**Lipid species in human T-cell lymphoma cell lines**

Cultured T-cell lymphoma lines from the Cancer Cell Line Encyclopedia, grown in suspension in IMDM or RPMI with fetal bovine serum, were pelleted, washed in cold saline and extracted with isopropanol. A targeted panel of about a hundred lipid species from the major classes was measured by reversed-phase LC-MS on a triple quadrupole in positive ion mode. The lines come from several patients and do not share one culture medium.

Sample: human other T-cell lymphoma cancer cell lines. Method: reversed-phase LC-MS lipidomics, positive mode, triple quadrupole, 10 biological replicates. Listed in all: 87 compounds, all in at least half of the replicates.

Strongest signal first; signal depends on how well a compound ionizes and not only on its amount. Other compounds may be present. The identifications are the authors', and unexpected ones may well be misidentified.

1. PC 34:1
2. PC 32:1
3. PC 36:2
4. SM 34:1;O2
5. PC 34:2
6. SM 40:1;O2
7. PC 36:1
8. PC 36:4
9. PC 38:5
10. PC 36:3
11. PC 32:0
12. PC 38:4
13. SM with a 22:1 acyl chain
14. TG 52:2
15. PC 38:6
16. SM with a 24:1 acyl chain
17. PC 38:2
18. TG 52:1
19. TG 50:1
20. TG 54:2
21. TG 54:3
22. SM 34:2;O2
23. TG 56:6
24. TG 54:4
25. TG 56:7
26. TG 52:3
27. TG 54:6
28. TG 56:5
29. PC 32:2
30. LPC 20:3
31. TG 50:2
32. TG 56:8
33. LPC 18:0
34. LPC 16:0
35. CE 18:1
36. TG 58:6
37. TG 54:7
38. TG 54:5
39. TG 58:7
40. SM with a 14:0 acyl chain
41. TG 56:3
42. TG 48:1
43. TG 58:8
44. TG 56:4
45. TG 52:4
46. SM with a 24:0 acyl chain
47. TG 52:5
48. TG 48:2
49. DG 34:2
50. SM with a 18:0 acyl chain
51. LPC 20:4
52. TG 54:1
53. DG 34:1
54. TG 50:0
55. TG 50:3
56. DG 36:1
57. SM with a 18:1 acyl chain
58. TG 46:1
59. LPC 18:1
60. PC 34:3
61. PC 40:6
62. TG 48:0
63. LPE 22:6
64. PC 34:4
65. LPE 18:0
66. CE 20:4
67. TG 56:2
68. CE 18:2
69. TG 46:0
70. CE 22:6
71. LPE 18:1
72. CE 16:1
73. LPE 20:4
74. CE 16:0
75. LPE 16:0
76. DG 36:2
77. TG 46:2
78. CE 20:3
79. CE 18:0
80. SM with a 18:2 acyl chain
81. CE 20:5
82. LPC 16:1
83. TG 48:3
84. CE 14:0
85. LPC 14:0
86. LPC 18:2
87. LPC 22:6

Phosphatidylcholines and sphingomyelins with 16- and 18-carbon chains lead the list, as expected for membrane lipids that ionize well in positive mode. Triacylglycerols such as TG 52:2 and TG 52:1 rank fairly high for a lymphoid line. Signals are ion intensities from a targeted panel, so comparisons across lipid classes partly reflect differences in ionization.